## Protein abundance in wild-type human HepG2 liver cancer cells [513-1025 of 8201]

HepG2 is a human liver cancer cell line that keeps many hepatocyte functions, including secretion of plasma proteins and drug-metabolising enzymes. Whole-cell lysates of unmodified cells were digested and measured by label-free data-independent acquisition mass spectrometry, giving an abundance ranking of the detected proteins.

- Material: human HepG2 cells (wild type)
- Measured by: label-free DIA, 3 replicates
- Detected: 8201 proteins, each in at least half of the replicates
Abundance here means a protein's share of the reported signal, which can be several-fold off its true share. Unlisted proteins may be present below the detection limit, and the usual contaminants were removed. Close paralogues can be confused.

513. GSPT1 [P15170] — 0.03%
514. PSMB4 [P28070] — 0.03%
515. DYNC1H1 [Q14204] — 0.03%
516. SLC39A14 [Q15043] — 0.03%
517. RBM3 [P98179] — 0.029%
518. SNU13 [P55769] — 0.029%
519. TRIM28 [Q13263] — 0.029%
520. ATP1A1 [P05023] — 0.029%
521. JUP [P14923] — 0.029%
522. H1-0 [P07305] — 0.029%
523. FBXO2 [Q9UK22] — 0.029%
524. HELZ [P42694] — 0.029%
525. SLC1A5 [Q15758] — 0.029%
526. DDX21 [Q9NR30] — 0.029%
527. MYL6B [P14649] — 0.029%
528. RPS10P5 [Q9NQ39] — 0.029%
529. COX5B [P10606] — 0.029%
530. PPP2CB [P62714] — 0.029%
531. IMPDH [A0A994J749] — 0.029%
532. CAPZB [P47756] — 0.029%
533. POLD1 [P28340] — 0.028%
534. TARS1 [P26639] — 0.028%
535. SSR1 [P43307] — 0.028%
536. SULT1A3/SULT1A4 [P0DMM9] — 0.028%
537. PSPH [P78330] — 0.028%
538. LTN1 [O94822] — 0.028%
539. CMPK1 [P30085] — 0.028%
540. RHOA [P61586] — 0.028%
541. UBP1 [Q9NZI7] — 0.028%
542. NIPSNAP1 [Q9BPW8] — 0.028%
543. PPIH [O43447] — 0.028%
544. FAM50A [Q14320] — 0.028%
545. PSMB1 [P20618] — 0.028%
546. ETF1 [P62495] — 0.028%
547. PSMD11 [O00231] — 0.028%
548. AHSA1 [O95433] — 0.028%
549. FUBP1 [Q96AE4] — 0.028%
550. HTT [P42858] — 0.028%
551. SEC31A [D6REX3] — 0.028%
552. YWHAQ [P27348] — 0.028%
553. TECR [Q9NZ01] — 0.028%
554. ANXA6 [A0A0S2Z377] — 0.028%
555. EDC4 [Q6P2E9] — 0.027%
556. RANBP3 [Q9H6Z4] — 0.027%
557. IPO5 [O00410] — 0.027%
558. PSMA3 [P25788] — 0.027%
559. ARPC4 [P59998] — 0.027%
560. DYNLL1 [P63167] — 0.027%
561. SNRPA [P09012] — 0.027%
562. ETFA [P13804] — 0.027%
563. TAGLN [Q01995] — 0.027%
564. NPEPPS [P55786] — 0.027%
565. CFL2 [Q9Y281] — 0.027%
566. COX7A2 [P14406] — 0.027%
567. LTA4H [P09960] — 0.027%
568. RAP1A [P62834] — 0.027%
569. SLC33A1 [O00400] — 0.027%
570. NARS1 [O43776] — 0.027%
571. TLN1 [Q9Y490] — 0.027%
572. MACROH2A1 [O75367] — 0.027%
573. MAPRE1 [Q15691] — 0.027%
574. SORL1 [Q92673] — 0.027%
575. UGP2 [Q16851] — 0.027%
576. TXNDC12 [O95881] — 0.026%
577. SPG11 [Q96JI7] — 0.026%
578. PDE4DIP [A0A994J5E0] — 0.026%
579. SNRNP70 [P08621] — 0.026%
580. SOWAHC [Q53LP3] — 0.026%
581. HNRNPH3 [P31942] — 0.026%
582. GCSH [P23434] — 0.026%
583. Mitochondrial dicarboxylate carrier (B4DLN1) — 0.026%
584. KARS1 [Q15046] — 0.026%
585. CPNE1 [Q99829] — 0.026%
586. C3 [P01024] — 0.026%
587. G6PD [P11413] — 0.026%
588. TBCA [O75347] — 0.026%
589. SLIRP [Q9GZT3] — 0.026%
590. RPS6KA3 [P51812] — 0.026%
591. KHSRP [Q92945] — 0.026%
592. MCTS1 [Q9ULC4] — 0.026%
593. CYB5A [P00167] — 0.026%
594. HAS1 [Q92839] — 0.026%
595. DAD1 [P61803] — 0.026%
596. LMNB1 [P20700] — 0.026%
597. SBNO1 [A3KN83] — 0.026%
598. CACYBP [Q9HB71] — 0.026%
599. ARMC6 [Q6NXE6] — 0.026%
600. NASP [P49321] — 0.026%
601. QSOX2 [Q6ZRP7] — 0.026%
602. NOL6 [Q9H6R4] — 0.026%
603. CSTB [P04080] — 0.026%
604. TSN [Q15631] — 0.025%
605. HDLBP [Q00341] — 0.025%
606. RRM2 [P31350] — 0.025%
607. FKBP3 [Q00688] — 0.025%
608. ETFB [P38117] — 0.025%
609. ALDH7A1 [P49419] — 0.025%
610. COPA [P53621] — 0.025%
611. MTHFD1 [P11586] — 0.025%
612. HEBP2 [Q9Y5Z4] — 0.025%
613. SPTAN1 [Q13813] — 0.025%
614. LMAN1 [P49257] — 0.025%
615. KHDRBS3 [A0A994J7I5] — 0.025%
616. PPP1CA [P62136] — 0.025%
617. APOE [P02649] — 0.025%
618. ACTR2 [P61160] — 0.025%
619. UQCRC2 [P22695] — 0.025%
620. HMGCS1 [Q01581] — 0.025%
621. OGT [O15294] — 0.025%
622. RELCH [A0A2R8Y566] — 0.025%
623. DPYSL2 [Q16555] — 0.025%
624. BOLA2B [A0A499FJE1] — 0.025%
625. ARCN1 [P48444] — 0.025%
626. MRPL16 [Q9NX20] — 0.025%
627. OSTC [Q9NRP0] — 0.025%
628. UQCRC1 [P31930] — 0.025%
629. TMED5 [Q9Y3A6] — 0.025%
630. TM9SF4 [A0A0C4DFM1] — 0.025%
631. CTNNB1 [P35222] — 0.025%
632. MYO1C [O00159] — 0.025%
633. BLVRA [P53004] — 0.025%
634. MYH10 [P35580] — 0.025%
635. TOR1A [O14656] — 0.025%
636. CDC37 [Q16543] — 0.024%
637. EIF3A [Q14152] — 0.024%
638. PRKDC [P78527] — 0.024%
639. CPNE3 [O75131] — 0.024%
640. QARS1 [P47897] — 0.024%
641. SMC3 [Q9UQE7] — 0.024%
642. CSNK2B [P67870] — 0.024%
643. NDUFA10 [O95299] — 0.024%
644. VARS1 [P26640] — 0.024%
645. LGALS1 [P09382] — 0.024%
646. HNRNPA0 [Q13151] — 0.024%
647. CAT [P04040] — 0.024%
648. DCXR [Q7Z4W1] — 0.024%
649. NUDC [Q9Y266] — 0.024%
650. AARS1 [P49588] — 0.024%
651. RAD23B [P54727] — 0.024%
652. SEC61A1 [C9JXC6] — 0.024%
653. PSMD7 [P51665] — 0.024%
654. ATP2A2 [P16615] — 0.024%
655. UBE2I [P63279] — 0.024%
656. FDXR [P22570] — 0.024%
657. EIF4H [Q15056] — 0.024%
658. CTR9 [Q6PD62] — 0.023%
659. BZW1 [Q7L1Q6] — 0.023%
660. TKFC [Q3LXA3] — 0.023%
661. MACROH2A2 [Q9P0M6] — 0.023%
662. DDX42 [Q86XP3] — 0.023%
663. S-phase kinase-associated protein 1 (E5RI56) — 0.023%
664. CLIP1 [P30622] — 0.023%
665. HADH [E9PF18] — 0.023%
666. EIF6 [P56537] — 0.023%
667. PTPRF [P10586] — 0.023%
668. PSMA2 [P25787] — 0.023%
669. TXNDC17 [Q9BRA2] — 0.023%
670. YBX1 [P67809] — 0.023%
671. MAOA [P21397] — 0.023%
672. CTTN [Q14247] — 0.023%
673. EIF3C [Q99613] — 0.023%
674. RMDN1 [Q96DB5] — 0.023%
675. PMPCB [O75439] — 0.023%
676. PGRMC2 [O15173] — 0.023%
677. CAPZA1 [P52907] — 0.023%
678. NEDD8 [Q15843] — 0.023%
679. ST13 [P50502] — 0.023%
680. TOMM40 [O96008] — 0.023%
681. EIF4E [P06730] — 0.023%
682. SEC61B [P60468] — 0.023%
683. IDH2 [P48735] — 0.023%
684. SCARF2 [Q96GP6] — 0.023%
685. PARP1 [P09874] — 0.023%
686. SF3B3 [Q15393] — 0.023%
687. ACTR3 [P61158] — 0.023%
688. SEPTIN9 [Q9UHD8] — 0.023%
689. GNAS [Q5JWF2] — 0.023%
690. ASGR1 [P07306] — 0.023%
691. EIF5 [P55010] — 0.023%
692. FDFT1 [P37268] — 0.023%
693. SSRP1 [Q08945] — 0.023%
694. DYNLRB1 [Q9NP97] — 0.022%
695. RPS27L [Q71UM5] — 0.022%
696. PSAP [P07602] — 0.022%
697. NAP1L4 [Q99733] — 0.022%
698. AK4 [P27144] — 0.022%
699. CLTA [P09496] — 0.022%
700. RPL29 [P47914] — 0.022%
701. TMCO1 [Q9UM00] — 0.022%
702. PEG10 [A0A087WX23] — 0.022%
703. PDHA1 [P08559] — 0.022%
704. BAG2 [O95816] — 0.022%
705. MYH9 [P35579] — 0.022%
706. CTSA [P10619] — 0.022%
707. FABP5 [Q01469] — 0.022%
708. DHX15 [O43143] — 0.022%
709. PRKRA [O75569] — 0.022%
710. PSMC1 [P62191] — 0.022%
711. RCC1 [P18754] — 0.022%
712. SSR3 [Q9UNL2] — 0.022%
713. GTF2H2 [Q13888] — 0.022%
714. STXBP1 [P61764] — 0.022%
715. PPA2 [Q9H2U2] — 0.022%
716. ABCF1 [Q8NE71] — 0.022%
717. FDPS [P14324] — 0.022%
718. RAB11B [Q15907] — 0.022%
719. PGRMC1 [O00264] — 0.022%
720. C5orf22 [Q49AR2] — 0.022%
721. ASNS [P08243] — 0.022%
722. MCM7 [P33993] — 0.022%
723. EIF3B [P55884] — 0.022%
724. HMGA1 [P17096] — 0.022%
725. UTRN [P46939] — 0.022%
726. PSMC2 [P35998] — 0.022%
727. KPNA2 [P52292] — 0.021%
728. TBC1D4 [O60343] — 0.021%
729. NUP98 [P52948] — 0.021%
730. PGM3 [O95394] — 0.021%
731. ATAD3A [Q9NVI7] — 0.021%
732. SLC2A3 [P11169] — 0.021%
733. ATP1B3 [P54709] — 0.021%
734. SORD [Q00796] — 0.021%
735. ADRM1 [Q16186] — 0.021%
736. NUDT21 [O43809] — 0.021%
737. TMA7 [Q9Y2S6] — 0.021%
738. HSPH1 [Q92598] — 0.021%
739. BCL2L2-PABPN1 [A0A7I2V383] — 0.021%
740. BRD4 [O60885] — 0.021%
741. GFPT1 [Q06210] — 0.021%
742. SULT1A1 [P50225] — 0.021%
743. PCYOX1 [Q9UHG3] — 0.021%
744. RNPS1 [Q15287] — 0.021%
745. CKB [P12277] — 0.021%
746. PDCD5 [O14737] — 0.021%
747. TXNL1 [O43396] — 0.021%
748. RARS1 [P54136] — 0.021%
749. PSMC3 [P17980] — 0.021%
750. KHDRBS1 [Q07666] — 0.021%
751. YME1L1 [Q96TA2] — 0.021%
752. MCM5 [P33992] — 0.021%
753. HDGF [A0AA34QVG5] — 0.021%
754. RTCB [Q9Y3I0] — 0.021%
755. GART [P22102] — 0.021%
756. MYL12B/MYL12A [O14950] — 0.021%
757. DEK [H0Y993] — 0.021%
758. NCLN [Q969V3] — 0.021%
759. DLD [P09622] — 0.021%
760. ACACA [Q13085] — 0.021%
761. D2HGDH [Q8N465] — 0.021%
762. SEC22B [O75396] — 0.021%
763. MGST2 [Q99735] — 0.021%
764. NHERF1 [O14745] — 0.021%
765. PLIN3 [O60664] — 0.021%
766. ACOT1 [Q86TX2] — 0.021%
767. PSMB6 [P28072] — 0.021%
768. IPO4 [Q8TEX9] — 0.021%
769. RPL37A [P61513] — 0.02%
770. PAH [P00439] — 0.02%
771. EIF1B [O60739] — 0.02%
772. GMFB [P60983] — 0.02%
773. RRM2B [Q7LG56] — 0.02%
774. SF3B2 [Q13435] — 0.02%
775. ARPC3 [O15145] — 0.02%
776. DDX18 [Q9NVP1] — 0.02%
777. SAE1 [Q9UBE0] — 0.02%
778. NOCT [Q9UK39] — 0.02%
779. LAMP1 [P11279] — 0.02%
780. CRYZ [Q08257] — 0.02%
781. RALA [P11233] — 0.02%
782. KIF5B [P33176] — 0.02%
783. DDB1 [Q16531] — 0.02%
784. GJB1 [P08034] — 0.02%
785. GLS [O94925] — 0.02%
786. HACD3 [Q9P035] — 0.02%
787. PDXDC1 [Q6P996] — 0.02%
788. ECH1 [Q13011] — 0.02%
789. POLR2B [P30876] — 0.02%
790. STRAP [Q9Y3F4] — 0.02%
791. RAB33B [Q9H082] — 0.02%
792. EIF3E [P60228] — 0.02%
793. SCFD1 [Q8WVM8] — 0.02%
794. NDUFS1 [P28331] — 0.02%
795. PSMD12 [O00232] — 0.02%
796. CPPED1 [Q9BRF8] — 0.02%
797. HLA-A [P04439] — 0.02%
798. ELOB [Q15370] — 0.02%
799. PSMC6 [P62333] — 0.02%
800. XPO1 [O14980] — 0.02%
801. IARS1 [P41252] — 0.02%
802. MANF [P55145] — 0.02%
803. EXT2 [Q93063] — 0.02%
804. CAPRIN1 [Q14444] — 0.02%
805. COPB2 [P35606] — 0.02%
806. ATG9A [Q7Z3C6] — 0.02%
807. EPRS1 [P07814] — 0.02%
808. BCAP31 [P51572] — 0.02%
809. MYO1B [O43795] — 0.02%
810. SLC16A3 [O15427] — 0.02%
811. STOML2 [Q9UJZ1] — 0.02%
812. EIF3M [Q7L2H7] — 0.019%
813. POLD3 [Q15054] — 0.019%
814. SUPT16H [Q9Y5B9] — 0.019%
815. DNAJB1 [P25685] — 0.019%
816. CLEC16A [A0A8V8TR67] — 0.019%
817. DNAJA1 [P31689] — 0.019%
818. ECHS1 [P30084] — 0.019%
819. PSMD2 [Q13200] — 0.019%
820. RO60 [P10155] — 0.019%
821. AGMAT [Q9BSE5] — 0.019%
822. FARSA [Q9Y285] — 0.019%
823. PDHB [P11177] — 0.019%
824. RIF1 [Q5UIP0] — 0.019%
825. FEN1 [P39748] — 0.019%
826. PSME3 [P61289] — 0.019%
827. CPVL [Q9H3G5] — 0.019%
828. GAMT [Q14353] — 0.019%
829. STRBP [Q96SI9] — 0.019%
830. UGGT1 [Q9NYU2] — 0.019%
831. ELAVL1 [Q15717] — 0.019%
832. MRPS34 [P82930] — 0.019%
833. SRP72 [O76094] — 0.019%
834. EIF2S1 [P05198] — 0.019%
835. GPT2 [Q8TD30] — 0.019%
836. RAB6A [P20340] — 0.019%
837. DPP4 [P27487] — 0.019%
838. ARHGEF18 [Q6ZSZ5] — 0.019%
839. GALM [Q96C23] — 0.019%
840. FAM162A [Q96A26] — 0.019%
841. MGST1 [P10620] — 0.019%
842. HPS6 [Q86YV9] — 0.019%
843. PNP [P00491] — 0.019%
844. PON2 [A0A0J9YXF2] — 0.019%
845. DDX23 [Q9BUQ8] — 0.019%
846. ACO2 [Q99798] — 0.019%
847. STAT1 [P42224] — 0.019%
848. CDC42EP4 [Q9H3Q1] — 0.019%
849. RTRAF [Q9Y224] — 0.019%
850. OTUB1 [Q96FW1] — 0.019%
851. PLEC [Q15149] — 0.019%
852. AKR7A2 [O43488] — 0.019%
853. GLOD4 [Q9HC38] — 0.019%
854. EWSR1 [Q01844] — 0.018%
855. HNRNPLL [Q8WVV9] — 0.018%
856. FN3KRP [Q9HA64] — 0.018%
857. CCAR1 [Q8IX12] — 0.018%
858. EIF3H [O15372] — 0.018%
859. PPID [Q08752] — 0.018%
860. GMDS [O60547] — 0.018%
861. ADI1 [Q9BV57] — 0.018%
862. TRMT6 [Q9UJA5] — 0.018%
863. MESD [Q14696] — 0.018%
864. ACOT2 [P49753] — 0.018%
865. PSMB5 [P28074] — 0.018%
866. DNM2 [P50570] — 0.018%
867. AFG2A [Q8NB90] — 0.018%
868. PSMD8 [P48556] — 0.018%
869. DLST [P36957] — 0.018%
870. PGM1 [P36871] — 0.018%
871. AK3 [Q9UIJ7] — 0.018%
872. PRXL2A [Q9BRX8] — 0.018%
873. DDX1 [Q92499] — 0.018%
874. PCYT2 [Q99447] — 0.018%
875. CNN3 [Q15417] — 0.018%
876. SRM [P19623] — 0.018%
877. LBR [Q14739] — 0.018%
878. TUBB3 [Q13509] — 0.018%
879. CRIP1 [P50238] — 0.018%
880. ECI2 [O75521] — 0.018%
881. SARS1 [P49591] — 0.018%
882. RBM39 [Q14498] — 0.018%
883. DUSP9 [Q99956] — 0.018%
884. FKBP4 [Q02790] — 0.018%
885. YARS1 [P54577] — 0.018%
886. AIFM1 [O95831] — 0.018%
887. SMARCA1 [P28370] — 0.018%
888. SNRPA1 [P09661] — 0.018%
889. GTF3C5 [Q9Y5Q8] — 0.018%
890. MCCC2 [Q9HCC0] — 0.018%
891. ARPC2 [O15144] — 0.018%
892. IARS2 [Q9NSE4] — 0.018%
893. ESD [P10768] — 0.018%
894. GLRX3 [O76003] — 0.018%
895. EIF3K [Q9UBQ5] — 0.018%
896. SON [P18583] — 0.018%
897. DRG1 [Q9Y295] — 0.018%
898. GRPEL1 [Q9HAV7] — 0.018%
899. ACBD3 [Q9H3P7] — 0.018%
900. NOP58 [Q9Y2X3] — 0.017%
901. MAT2A [P31153] — 0.017%
902. ALDH4A1 [P30038] — 0.017%
903. UQCRB [P14927] — 0.017%
904. AK2 [P54819] — 0.017%
905. SF1 [A0A9L9PXE4] — 0.017%
906. AP2B1 [P63010] — 0.017%
907. PPME1 [Q9Y570] — 0.017%
908. TIMP3 [P35625] — 0.017%
909. PSMC4 [P43686] — 0.017%
910. U2AF1 [Q01081] — 0.017%
911. CNDP2 [Q96KP4] — 0.017%
912. THOP1 [P52888] — 0.017%
913. UBFD1 [O14562] — 0.017%
914. MYEF2 [A0A0A0MR39] — 0.017%
915. USP14 [P54578] — 0.017%
916. AATF [Q9NY61] — 0.017%
917. EIF4G1 [Q04637] — 0.017%
918. WDR77 [Q9BQA1] — 0.017%
919. EIF3L [Q9Y262] — 0.017%
920. SEC11A [P67812] — 0.017%
921. CNTNAP4 [Q9C0A0] — 0.017%
922. SMAD4 [Q13485] — 0.017%
923. JAG1 [P78504] — 0.017%
924. PAFAH1B2 [P68402] — 0.017%
925. ATP5F1E [P56381] — 0.017%
926. MYL9 [P24844] — 0.017%
927. GCNT2 [Q8N0V5] — 0.017%
928. HSPB1 [P04792] — 0.017%
929. TCIRG1 [Q13488] — 0.017%
930. COPE [O14579] — 0.017%
931. ARFGAP3 [Q9NP61] — 0.017%
932. EIF3F [O00303] — 0.017%
933. CCAR2 [Q8N163] — 0.017%
934. COX7A2L [O14548] — 0.017%
935. GNB1 [P62873] — 0.017%
936. OAT [P04181] — 0.017%
937. SRPRB [Q9Y5M8] — 0.017%
938. BTF3 [P20290] — 0.017%
939. ASL [P04424] — 0.017%
940. IGF2BP2 [Q9Y6M1] — 0.017%
941. NOP56 [O00567] — 0.017%
942. PARP12 [Q9H0J9] — 0.017%
943. COMMD4 [Q9H0A8] — 0.017%
944. MTTP [P55157] — 0.017%
945. PLCH1 [Q4KWH8] — 0.017%
946. CRACD [Q6ZU35] — 0.017%
947. LRPAP1 [P30533] — 0.017%
948. HOOK1 [Q9UJC3] — 0.017%
949. PFKL [P17858] — 0.017%
950. SLC7A5 [Q01650] — 0.017%
951. SF3B1 [O75533] — 0.017%
952. LYZ [P61626] — 0.017%
953. MT-ATP6 [P00846] — 0.017%
954. UQCR10 [Q9UDW1] — 0.017%
955. CSNK2A1 [P68400] — 0.017%
956. CYFIP1 [Q7L576] — 0.016%
957. CHD1L [Q86WJ1] — 0.016%
958. RCC2 [Q9P258] — 0.016%
959. VAPB [O95292] — 0.016%
960. FH [P07954] — 0.016%
961. DUT [P33316] — 0.016%
962. SUCLG1 [P53597] — 0.016%
963. SETD1A [O15047] — 0.016%
964. CNPY2 [Q9Y2B0] — 0.016%
965. FLII [Q13045] — 0.016%
966. SLC25A13 [Q9UJS0] — 0.016%
967. VPS35 [Q96QK1] — 0.016%
968. TMEM97 [Q5BJF2] — 0.016%
969. ADAR [P55265] — 0.016%
970. NAGPA [Q9UK23] — 0.016%
971. PLS3 [P13797] — 0.016%
972. ERO1A [Q96HE7] — 0.016%
973. MARS1 [P56192] — 0.016%
974. PSMD3 [O43242] — 0.016%
975. PDCD11 [Q14690] — 0.016%
976. GGPS1 [O95749] — 0.016%
977. GRHPR [Q9UBQ7] — 0.016%
978. NDUFA9 [Q16795] — 0.016%
979. SDC1 [P18827] — 0.016%
980. PFKFB2 [O60825] — 0.016%
981. AKR1B1 [P15121] — 0.016%
982. SUMO1 [P63165] — 0.016%
983. TPM4 [P67936] — 0.016%
984. BUB3 [O43684] — 0.016%
985. EIF1AD [Q8N9N8] — 0.016%
986. MCM3 [P25205] — 0.016%
987. SRSF9 [Q13242] — 0.016%
988. TFAM [Q00059] — 0.016%
989. UBE2K [P61086] — 0.016%
990. MRPL38 [Q96DV4] — 0.016%
991. PSIP1 [O75475] — 0.016%
992. ATP1B1 [P05026] — 0.016%
993. PSMD1 [Q99460] — 0.016%
994. CNTNAP1 [P78357] — 0.016%
995. PARN [O95453] — 0.016%
996. TRAF7 [Q6Q0C0] — 0.016%
997. SCP2 [P22307] — 0.016%
998. CSNK1A1 [P48729] — 0.016%
999. NSFL1C [Q9UNZ2] — 0.016%
1000. GGCT [O75223] — 0.016%
1001. NSUN5 [Q96P11] — 0.016%
1002. UQCRFS1 [P47985] — 0.016%
1003. DKC1 [O60832] — 0.016%
1004. EIF2S3 [P41091] — 0.016%
1005. CBX3 [Q13185] — 0.016%
1006. GRIPAP1 [Q4V328] — 0.016%
1007. MAPK1 [P28482] — 0.016%
1008. UBAC2 [Q8NBM4] — 0.016%
1009. ECI1 [P42126] — 0.015%
1010. MAP4 [E7EVA0] — 0.015%
1011. PCMT1 [P22061] — 0.015%
1012. NMT1 [P30419] — 0.015%
1013. TCEA3 [O75764] — 0.015%
1014. BCAM [P50895] — 0.015%
1015. TCEA1 [P23193] — 0.015%
1016. SEPTIN2 [Q15019] — 0.015%
1017. NEU1 [Q99519] — 0.015%
1018. PRKAR1B [P31321] — 0.015%
1019. RNF213 [A0A0A0MTC1] — 0.015%
1020. RUVBL2 [Q9Y230] — 0.015%
1021. APEH [P13798] — 0.015%
1022. SF3B6 [Q9Y3B4] — 0.015%
1023. PSMC5 [P62195] — 0.015%
1024. GSTM3 [P21266] — 0.015%
1025. ACSL3 [O95573] — 0.015%